cox4i2 (Cytochrome c oxidase subunit 4), Danio rerio [F1QLR1]

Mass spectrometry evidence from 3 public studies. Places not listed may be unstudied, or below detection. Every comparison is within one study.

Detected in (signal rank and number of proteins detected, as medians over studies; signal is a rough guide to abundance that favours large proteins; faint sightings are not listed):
- eye	rank 480 of 2700 (1 study)
- liver	rank 1500 of 5200 (1 study)
- larva	rank 1900 of 6000 (1 study)

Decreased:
- whole eyes of adult zebrafish; bbs1 knockout vs wild type: 2.2x (n=4)